== glutamine--fructose-6-phosphate transaminase (isomerizing) (GFPT1) in Equus caballus ==

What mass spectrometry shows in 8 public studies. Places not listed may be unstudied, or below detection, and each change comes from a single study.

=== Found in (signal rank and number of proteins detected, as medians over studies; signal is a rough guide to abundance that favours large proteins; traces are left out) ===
  myofibroblasts: #270 of 3200 (1 study)
  yolk sac fluid: #160 of 660 (1 study)
  articular cartilage: #350 of 3000 (1 study)
  endometrium: #630 of 2000 (1 study)
  synovial fluid: #430 of 670 (1 study)
  left ventricle: #1300 of 2700 (1 study)
  deep digital flexor tendon: #2000 of 3900 (1 study)
  right atrium: #2200 of 3900 (2 studies, 1400 to 3000)
  superficial digital flexor tendon: #2400 of 4600 (1 study)
  common digital extensor tendon: #2300 of 3800 (1 study)
  left atrium: #2400 of 3800 (2 studies, 1600 to 3200)
  right ventricle: #2900 of 4600 (1 study)